# Proteins biotinylated by BIN2-TurboID versus YFP-TurboID in Arabidopsis thaliana seedlings

BIN2 is a GSK3-like kinase in Arabidopsis that phosphorylates the transcription factors BZR1 and BES1 and so holds back brassinosteroid signalling. To capture its short-lived partners and substrates, BIN2 was fused to TurboID, a promiscuous biotin ligase that tags nearby proteins. Seedlings constitutively expressing BIN2-YFP-TurboID or a YFP-YFP-TurboID control were grown on 14N or 15N nitrogen, with the labels swapped between repeats. The seedlings were mixed, incubated with biotin, and the biotinylated proteins were pulled down on streptavidin beads.

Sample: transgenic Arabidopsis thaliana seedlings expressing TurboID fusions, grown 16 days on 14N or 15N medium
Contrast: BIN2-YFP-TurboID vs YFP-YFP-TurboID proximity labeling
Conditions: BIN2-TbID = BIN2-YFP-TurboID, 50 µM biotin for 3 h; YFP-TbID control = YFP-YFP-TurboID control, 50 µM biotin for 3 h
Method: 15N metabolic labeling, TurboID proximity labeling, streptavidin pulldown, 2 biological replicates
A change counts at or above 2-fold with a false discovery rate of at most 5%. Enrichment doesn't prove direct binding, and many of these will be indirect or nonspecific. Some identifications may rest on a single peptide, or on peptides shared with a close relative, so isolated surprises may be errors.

Of 470 proteins tested, 199 were enriched.

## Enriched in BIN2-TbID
SYP132 Syntaxin-132; 89-fold
RIN4 RPM1-interacting protein 4; 79-fold
RPT2 Root phototropism protein 2; 62-fold
AT1G73450.1 PROTEIN KINASE SUPERFAMILY PROTEIN; 61-fold
PHOT1 Phototropin-1; 59-fold
At1g73460 PROTEIN KINASE SUPERFAMILY PROTEIN; 57-fold
DBP Remorin; 46-fold
PATL1 Patellin-1; 44-fold
PCFS4 Polyadenylation and cleavage factor homolog 4; 33-fold
At1g27430 GYF DOMAIN-CONTAINING PROTEIN; 31-fold
P23-1 Co-chaperone protein p23-1; 31-fold
At1g07990 SIT4 PHOSPHATASE-ASSOCIATED FAMILY PROTEIN; 30-fold
At2g25430 Putative clathrin assembly protein At2g25430; 28-fold
PATL3 Patellin-3; 26-fold
At4g32285 Probable clathrin assembly protein At4g32285; 25-fold
At2g20550 HSP40/DNAJ PEPTIDE-BINDING PROTEIN; 24-fold
At1g24300 GYF DOMAIN-CONTAINING PROTEIN; 24-fold
At5g26760 Putative RNA polymerase II subunit B1 CTD phosphatase RPAP2 homolog; 21-fold
At2g41900 Zinc finger CCCH domain-containing protein 30; 19-fold
PATL2 Patellin-2; 18-fold
At3g23540 ALPHA/BETA-HYDROLASES SUPERFAMILY PROTEIN; 17-fold
At5g53330 UBIQUITIN-ASSOCIATED/TRANSLATION ELONGATION FACTOR EF1B PROTEIN; 17-fold
HAC1 Histone acetyltransferase HAC1; 15-fold
TOL3 TOM1-like protein 3; 15-fold
EXA1 Protein ESSENTIAL FOR POTEXVIRUS ACCUMULATION 1; 15-fold
At4g13350 NSP (NUCLEAR SHUTTLE PROTEIN)-INTERACTING GTPASE; 14-fold
SMT1 Cycloartenol-C-24-methyltransferase; 14-fold
At2g21270 UBIQUITIN FUSION DEGRADATION 1; 13-fold
CID3 Polyadenylate-binding protein-interacting protein 3; 13-fold
DDI1 Protein DNA-DAMAGE INDUCIBLE 1; 13-fold
At1g11480 EUKARYOTIC TRANSLATION INITIATION FACTOR-RELATED; 12-fold
At4g01290 UNKNOWN PROTEIN; 12-fold
CML12 Calmodulin-like protein 12; 12-fold
AT3G09980.1 FAMILY OF UNKNOWN FUNCTION (DUF662); 12-fold
At2g25950 PROTEIN OF UNKNOWN FUNCTION (DUF1000); 12-fold
RH14 DEAD-box ATP-dependent RNA helicase 14; 11-fold
At1g56220 Dormancy-associated protein homolog 3; 11-fold
APUM2 Pumilio homolog 2; 11-fold
EPSIN2 Clathrin interactor EPSIN 2; 11-fold
At1g21630 CALCIUM-BINDING EF HAND FAMILY PROTEIN; 11-fold
At3g01560 PROTEIN OF UNKNOWN FUNCTION (DUF1421); 11-fold
At3g13060 EVOLUTIONARILY CONSERVED C-TERMINAL REGION 5; 11-fold
At4g28400 Probable protein phosphatase 2C 58; 11-fold
At2g32850 PROTEIN KINASE SUPERFAMILY PROTEIN; 10-fold
At5g23510 UNKNOWN PROTEIN; 10-fold
FREE1 Protein FREE1; 10-fold
VCS Enhancer of mRNA-decapping protein 4; 9.6-fold
NAP1;2 Nucleosome assembly protein 1;2; 9.6-fold
At5g14540 PROTEIN OF UNKNOWN FUNCTION (DUF1421); 9.5-fold
At1g12200 Flavin-containing monooxygenase FMO GS-OX-like 2; 9.3-fold
ECT2 YTH domain-containing protein ECT2; 9.1-fold
At4g10480 Nascent polypeptide-associated complex subunit alpha-like protein 4; 9-fold
DRP1A Phragmoplastin DRP1A; 8.9-fold
At3g16760 TETRATRICOPEPTIDE REPEAT (TPR)-LIKE SUPERFAMILY PROTEIN; 8.5-fold
DRP1C Phragmoplastin DRP1C; 8.1-fold
CUL4 Cullin-4; 8.1-fold
LSG1-2 GTPase LSG1-2; 8.1-fold
GLB3 Two-on-two hemoglobin-3; 8-fold
At2g34460 Uncharacterized protein At2g34460, chloroplastic; 8-fold
AGD8 Probable ADP-ribosylation factor GTPase-activating protein AGD8; 7.4-fold
AKR2B Ankyrin repeat domain-containing protein 2B; 7.3-fold
AT5G43960.1 NUCLEAR TRANSPORT FACTOR 2 (NTF2) FAMILY PROTEIN WITH RNA BINDING (RRM-RBD-RNP MOTIFS) DOMAIN; 7.3-fold
CID4 Polyadenylate-binding protein-interacting protein 4; 7.1-fold
EPSIN1 Clathrin interactor EPSIN 1; 6.8-fold
At5g64430 OCTICOSAPEPTIDE/PHOX/BEM1P FAMILY PROTEIN; 6.7-fold
AGD5 ADP-ribosylation factor GTPase-activating protein AGD5; 6.7-fold
SAC9 Probable phosphoinositide phosphatase SAC9; 6.6-fold
PCAP1 Plasma membrane-associated cation-binding protein 1; 6.5-fold
At1g78150 UNKNOWN PROTEIN; 6.5-fold
BAM3 Beta-amylase 3, chloroplastic; 6.5-fold
At1g15270 TRANSLATION MACHINERY ASSOCIATED TMA7; 6.4-fold
AKR2A Ankyrin repeat domain-containing protein 2A; 6.4-fold
At1g72880 SURVIVAL PROTEIN SURE-LIKE PHOSPHATASE/NUCLEOTIDASE; 6.4-fold
WLIM2B LIM domain-containing protein WLIM2b; 6.4-fold
GRXC2 Glutaredoxin-C2; 6.4-fold
RLF Cytochrome b5 domain-containing protein RLF; 6.3-fold
At3g19000 2-OXOGLUTARATE (2OG) AND FE(II)-DEPENDENT OXYGENASE SUPERFAMILY PROTEIN; 6.3-fold
TOL1 TOM1-like protein 1; 6.2-fold
At5g09620 OCTICOSAPEPTIDE/PHOX/BEM1P FAMILY PROTEIN; 6.2-fold
EIF4B2 Eukaryotic translation initiation factor 4B2; 6-fold
KIN2 Stress-induced protein KIN2; 6-fold
AGD9 Probable ADP-ribosylation factor GTPase-activating protein AGD9; 5.9-fold
At5g64130 CAMP-REGULATED PHOSPHOPROTEIN 19-RELATED PROTEIN; 5.9-fold
NRP1 Nodulin-related protein 1; 5.8-fold
PAB8 Polyadenylate-binding protein 8; 5.4-fold
CDC5 Cell division cycle 5-like protein; 5.4-fold
BOB1 Protein BOBBER 1; 5.3-fold
CYS1 Cysteine proteinase inhibitor 1; 5.2-fold
HOP2 Hsp70-Hsp90 organizing protein 2; 5.2-fold
HOP1 Hsp70-Hsp90 organizing protein 1; 5.2-fold
BPA1 Binding partner of ACD11 1; 5.2-fold
At1g43690 UBIQUITIN INTERACTION MOTIF-CONTAINING PROTEIN; 5.2-fold
RABA2A Ras-related protein RABA2a; 5.1-fold
At1g52730 TRANSDUCIN/WD40 REPEAT-LIKE SUPERFAMILY PROTEIN; 5.1-fold
ERD7 Protein EARLY-RESPONSIVE TO DEHYDRATION 7, chloroplastic; 5.1-fold
At1g03350 BSD DOMAIN-CONTAINING PROTEIN; 5-fold
MLP423 MLP-like protein 423; 5-fold
At1g13930 Nodulin-related protein 2; 4.9-fold
OTU2 OVARIAN TUMOR DOMAIN-containing deubiquitinating enzyme 2; 4.9-fold
At5g14240 THIOREDOXIN SUPERFAMILY PROTEIN; 4.8-fold
PAL2 Phenylalanine ammonia-lyase 2; 4.7-fold
REC2 Protein REDUCED CHLOROPLAST COVERAGE 2; 4.7-fold
At4g37300 MATERNAL EFFECT EMBRYO ARREST 59; 4.7-fold
LIP5 Protein HOMOLOG OF MAMMALIAN LYST-INTERACTING PROTEIN 5; 4.6-fold
CLB Calcium-dependent lipid-binding protein; 4.6-fold
AHA1 ATPase 1, plasma membrane-type; 4.6-fold
PAL1 Phenylalanine ammonia-lyase 1; 4.5-fold
KIN1 Stress-induced protein KIN1; 4.5-fold
AHA2 ATPase 2, plasma membrane-type; 4.4-fold
TPS7 Probable alpha,alpha-trehalose-phosphate synthase [UDP-forming] 7; 4.4-fold
BCA5 Beta carbonic anhydrase 5, chloroplastic; 4.3-fold
LEA14 Probable desiccation-related protein LEA14; 4.3-fold
At1g73180 EUKARYOTIC TRANSLATION INITIATION FACTOR EIF2A FAMILY PROTEIN; 4.2-fold
PIP1.4 Probable aquaporin PIP1-4; 4.2-fold
PAL4 Phenylalanine ammonia-lyase 4; 4.2-fold
VLN4 Villin-4; 4.2-fold
KIN14A Kinesin-like protein KIN-14A; 4.2-fold
VHA-E1 V-type proton ATPase subunit E1; 4.1-fold
PPC3-1.2 Probable protein phosphatase 2C 20; 4.1-fold
At2g23120 LATE EMBRYOGENESIS ABUNDANT PROTEIN, GROUP 6; 4.1-fold
GGAT1 Glutamate--glyoxylate aminotransferase 1; 4.1-fold
At4g33945 ARM REPEAT SUPERFAMILY PROTEIN; 4-fold
PIP1-3 Aquaporin PIP1-3; 4-fold
RABA4A Ras-related protein RABA4a; 4-fold
ERD14 Dehydrin ERD14; 4-fold
At1g18070 TRANSLATION ELONGATION FACTOR EF1A/INITIATION FACTOR IF2GAMMA FAMILY PROTEIN; 4-fold
At1g68185 UBIQUITIN-LIKE SUPERFAMILY PROTEIN; 3.9-fold
ALDH2C4 Aldehyde dehydrogenase family 2 member C4; 3.9-fold
At3g62530 ARM REPEAT SUPERFAMILY PROTEIN; 3.9-fold
CLAMT Carlactonoate CLA methyltransferase; 3.8-fold
AT4G17720.1 RNA-BINDING (RRM/RBD/RNP MOTIFS) FAMILY PROTEIN; 3.8-fold
EIF(ISO)4G1 Eukaryotic translation initiation factor isoform 4G-1; 3.8-fold
UBP12 Ubiquitin C-terminal hydrolase 12; 3.8-fold
AHA3 ATPase 3, plasma membrane-type; 3.8-fold
NUDT15 Nudix hydrolase 15, mitochondrial; 3.8-fold
LST8-1 Target of rapamycin complex subunit LST8-1; 3.8-fold
At5g05010 Coatomer subunit delta; 3.7-fold
TOC159 Translocase of chloroplast 159, chloroplastic; 3.7-fold
RABA5B Ras-related protein RABA5b; 3.7-fold
AT1G04530.1 TETRATRICOPEPTIDE REPEAT (TPR)-LIKE SUPERFAMILY PROTEIN; 3.7-fold
UBP13 Ubiquitin C-terminal hydrolase 13; 3.7-fold
G6PD6 Glucose-6-phosphate 1-dehydrogenase 6, cytoplasmic; 3.6-fold
MTHFR2 Methylenetetrahydrofolate reductase (NADH) 2; 3.6-fold
At4g39680 SAP DOMAIN-CONTAINING PROTEIN; 3.6-fold
ERD10 Dehydrin ERD10; 3.5-fold
MTHFR1 Methylenetetrahydrofolate reductase (NADH) 1; 3.5-fold
GSDA Guanosine deaminase; 3.5-fold
GSL-OH Probable 2-oxoacid dependent dioxygenase; 3.5-fold
PIP2-1 Aquaporin PIP2-1; 3.5-fold
HIRD11 Dehydrin HIRD11; 3.4-fold
EIF4G Eukaryotic translation initiation factor 4G; 3.4-fold
PIP1-2 Aquaporin PIP1-2; 3.4-fold
NUP214 Nuclear pore complex protein NUP214; 3.3-fold
AT4G16330.1 2-OXOGLUTARATE (2OG) AND FE(II)-DEPENDENT OXYGENASE SUPERFAMILY PROTEIN; 3.3-fold
DSPTP1B Dual specificity protein phosphatase 1B; 3.3-fold
At3g12390 Nascent polypeptide-associated complex subunit alpha-like protein 1; 3.3-fold
At5g10740 Probable protein phosphatase 2C 69; 3.3-fold
At3g11400 EUKARYOTIC TRANSLATION INITIATION FACTOR 3G1; 3.2-fold
SDR1 (+)-neomenthol dehydrogenase; 3.1-fold
At5g24940 Probable protein phosphatase 2C 71; 3.1-fold
GPX2 Probable glutathione peroxidase 2; 3.1-fold
At5g27470 Serine--tRNA ligase, cytoplasmic; 3.1-fold
At5g02240 Uncharacterized protein At5g02240; 3.1-fold
VHA-G2 V-type proton ATPase subunit G2; 3-fold
CHC2 Clathrin heavy chain 2; 3-fold
TPR2 Topless-related protein 2; 3-fold
TIF3E1 Eukaryotic translation initiation factor 3 subunit E; 3-fold
RABE1E Ras-related protein RABE1e; 2.9-fold
UREG Urease accessory protein G; 2.9-fold
SDH Sorbitol dehydrogenase; 2.9-fold
CHC1 Clathrin heavy chain 1; 2.9-fold
PIP1-1 Aquaporin PIP1-1; 2.8-fold
HSP90-2 Heat shock protein 90-2; 2.8-fold
CML50 Probable calcium-binding protein CML50; 2.7-fold
At5g40450 UNKNOWN PROTEIN; 2.7-fold
PPC2 Phosphoenolpyruvate carboxylase 2; 2.7-fold
At5g39570 Uncharacterized protein At5g39570; 2.7-fold
At1g69510 CAMP-REGULATED PHOSPHOPROTEIN 19-RELATED PROTEIN; 2.6-fold
At1g66070 TRANSLATION INITIATION FACTOR EIF3 SUBUNIT; 2.6-fold
TUBB9 Tubulin beta-9 chain; 2.6-fold
SCAMP3 Secretory carrier-associated membrane protein 3; 2.6-fold
GLYR1 Glyoxylate/succinic semialdehyde reductase 1; 2.5-fold
BTR1 Protein BTR1; 2.5-fold
SGT1B Protein SGT1 homolog B; 2.5-fold
RPT5B 26S proteasome regulatory subunit 6A homolog B; 2.5-fold
HSP70-1 Heat shock 70 kDa protein 1; 2.5-fold
OSCA3.1 Hyperosmolality-gated Ca2+ permeable channel 3.1; 2.5-fold
AT1G66410.1 CALMODULIN 4; 2.5-fold
SEC31B Protein transport protein SEC31 homolog B; 2.5-fold
AMC4 Metacaspase-4; 2.4-fold
At5g03660 FAMILY OF UNKNOWN FUNCTION (DUF662); 2.4-fold
VHA-B3 V-type proton ATPase subunit B3; 2.4-fold
CDC48A Cell division control protein 48 homolog A; 2.4-fold
PLDALPHA1 Phospholipase D alpha 1; 2.4-fold
ARPC1A Actin-related protein 2/3 complex subunit 1A; 2.4-fold
HSP70-2 Heat shock 70 kDa protein 2; 2.3-fold
TPR3 Topless-related protein 3; 2.3-fold
CYP19-1 Peptidyl-prolyl cis-trans isomerase CYP19-1; 2.3-fold
PP2AB2 Serine/threonine protein phosphatase 2A 55 kDa regulatory subunit B beta isoform; 2.3-fold

Many of the most enriched proteins sit at or near the plasma membrane or work in vesicle trafficking: syntaxin SYP132, RIN4, a remorin, three patellins and clathrin assembly proteins. The blue-light receptor PHOT1 and its signalling partner RPT2 also rank high. Proximity labelling marks proteins near the bait, so enrichment does not by itself show direct binding or phosphorylation by BIN2.